**Mus musculus Pdcd7, Programmed cell death protein 7**

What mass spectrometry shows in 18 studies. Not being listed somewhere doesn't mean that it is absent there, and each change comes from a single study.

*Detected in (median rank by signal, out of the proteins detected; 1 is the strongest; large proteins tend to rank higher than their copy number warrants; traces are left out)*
  MIN6 cells: #2200 of 8300 (1 study)
  naive CD4+ T cells: #2100 of 4500 (1 study)
  bone marrow inflammatory monocytes: #3400 of 6700 (1 study)
  CD8+ T cells: #4100 of 7900 (1 study)
  splenic red pulp macrophages: #4300 of 6400 (1 study)
  round spermatids: #4700 of 7000 (1 study)
  Th2 cells: #4800 of 7100 (1 study)
  CD4+ T cells: #4900 of 7100 (3 studies, 4800 to 4900)
  cortical neurons: #5800 of 8600 (1 study)
  glomeruli: #6700 of 9700 (1 study)

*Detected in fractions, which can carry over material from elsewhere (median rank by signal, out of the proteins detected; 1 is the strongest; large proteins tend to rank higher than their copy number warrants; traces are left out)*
  stem cells, chromatin: #950 of 4300 (1 study)
  pluripotent stem cells, chromatin: #1600 of 5600 (1 study)

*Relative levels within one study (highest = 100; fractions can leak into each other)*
  fractions of neural stem cells: nucleus 100, whole 38, cytosol 35

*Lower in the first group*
  anti-IgM (40 h) vs naive — B cells purified from lymph nodes of adult C57BL/6 mice — 3.9x (n=3)
  anti-IgM + anti-CD40 (40 h) vs naive — B cells purified from lymph nodes of adult C57BL/6 mice — 3.8x (n=3)
  Compound 27 Elovl1 inhibitor (5 days) vs vehicle — cytoplasmic fraction of bone marrow cells from INR leukemic mice co-cultured with bone marrow endothelial cells — 2.1x (n=3)
  Compound 27 Elovl1 inhibitor (7 days) vs vehicle — membrane fraction of bone marrow cells from INR leukemic mice co-cultured with bone marrow endothelial cells — 3x (n=3)
  IL-4 vs untreated — cultured primary mouse mast cells — 1.5x (n=4)
  IgE and IL-4 vs untreated — cultured primary mouse mast cells — 2.2x (n=4)
  IgE and IL-33 vs untreated — cultured primary mouse mast cells — 1.8x (n=4)
  IL-4 and IL-33 vs untreated — cultured primary mouse mast cells — 3.4x (n=4)
  IgE, IL-4 and IL-33 vs untreated — cultured primary mouse mast cells — 3.4x (n=4)
  early diplotene vs late pachytene spermatocytes — sorted male germ cells from mouse testis — 2x (n=3)

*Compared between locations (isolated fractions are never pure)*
  nucleus vs whole cell input — mouse neural stem cells — 2.6x higher (n=4)
  nucleus vs cytosol — mouse neural stem cells — 2.7x higher (n=4)